ybiT, Probable ATP-binding protein YbiT in Escherichia coli

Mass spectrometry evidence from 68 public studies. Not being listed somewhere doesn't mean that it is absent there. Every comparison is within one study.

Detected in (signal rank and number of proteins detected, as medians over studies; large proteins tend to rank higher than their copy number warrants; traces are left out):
* cultured cells (Escherichia coli with Escherichia virus T7)	no. 300 of 2700 (1 study)
* cultured cells (Escherichia coli with Piromyces finnis)	no. 330 of 1600 (1 study)
* cultured cells	no. 570 of 1700 (59 studies, middle half 360 to 740)
* cultured cells (Escherichia coli with Escherichia phage hildybeyeler)	no. 730 of 2400 (1 study)
* biofilm	no. 680 of 2100 (2 studies, 640 to 720)
* adhered cells	no. 490 of 1000 (1 study)
* cultured cells (Escherichia coli with Eggerthella lenta)	no. 700 of 1300 (1 study)
* SNU-C5 cells (Homo sapiens with Escherichia coli)	no. 6100 of 9100 (1 study)

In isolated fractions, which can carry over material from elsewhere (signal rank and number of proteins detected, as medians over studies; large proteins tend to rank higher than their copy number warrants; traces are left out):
* cultured cells, membrane vesicles	no. 140 of 1500 (1 study)
* cultured cells, membrane vesicles, gradient fraction 8	no. 160 of 2000 (1 study)
* cultured cells, membrane vesicles, gradient fraction 10	no. 130 of 1100 (1 study)
* cultured cells, 50S ribosomal subunits	no. 99 of 560 (1 study)
* cultured cells, OOPS interphase	no. 150 of 1100 (1 study)
* cultured cells, membrane vesicles, gradient fraction 7	no. 220 of 2000 (1 study)
* cultured cells, membrane vesicles, gradient fraction 11	no. 210 of 1900 (1 study)
* cultured cells, membranes	no. 260 of 2000 (1 study)
* cultured cells, membrane vesicles, gradient fraction 6	no. 260 of 2000 (1 study)
* culture medium (Escherichia phage lambda with Escherichia coli)	no. 280 of 1500 (1 study)
* cultured cells, protein aggregates	no. 370 of 2400 (1 study)
* cultured cells, membrane vesicles, gradient fraction 5	no. 350 of 2000 (1 study)
* cultured cells, membrane vesicles, gradient fraction 4	no. 430 of 2000 (1 study)

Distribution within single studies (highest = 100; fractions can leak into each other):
* fractions of cultured cells: membrane vesicles, gradient fraction 8 100, membrane vesicles 96, membrane vesicles, gradient fraction 10 81, membrane vesicles, gradient fraction 7 79, down to membrane vesicles, gradient fraction 3 37

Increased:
* Escherichia coli K-12 MG1655 cells grown in Gutnick minimal medium and nitrogen-starved for 24 h; hfq deletion vs wild type: 1.4× (n=3)
* Escherichia coli ATCC 25922 cells grown in LB to early stationary phase; corramycin (0.125x MIC) vs DMSO: 1.6× (n=4)
* engineered formatotrophic Escherichia coli K4 strains carrying the mevalonate pathway plasmid; K4M* strain vs K4e parental strain, during mevalonate production: 2.2× (n=4)
* engineered formatotrophic Escherichia coli K4 strains carrying the mevalonate pathway plasmid; evolved K4Me1 vs K4e parental strain, during mevalonate production: 2.2× (n=4)
* engineered formatotrophic Escherichia coli K4 strains carrying the mevalonate pathway plasmid; evolved K4Me2 vs K4e parental strain, during mevalonate production: 2.4× (n=4)
* human SNU-C5 colorectal cancer cells; EPEC-1 infection (2 h) vs uninfected: 16× (n=2)
* human SNU-C5 colorectal cancer cells; EPEC-2 infection (2 h) vs uninfected: 12× (n=2)
* human SNU-C5 colorectal cancer cells; EPEC-1 TirAA infection (2 h) vs uninfected: 18× (n=2)

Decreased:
* Escherichia coli BW25113 total proteome; ybiT deletion vs wild type: quantified only in wild type (n=2)
* OOPS interphase (protein-RNA adducts) from UV-cross-linked Escherichia coli K-12 DH5α cells grown in M9LB medium; exponential phase vs lag phase: 1.7× (n=3)
* OOPS interphase (protein-RNA adducts) from UV-cross-linked Escherichia coli cells; RNase digestion vs no RNase: 2.2× (n=4)
* Escherichia coli K-12 MG1655 cells grown in Gutnick minimal medium and nitrogen-starved for 24 h; sdsR deletion vs wild type: 1.4× (n=3)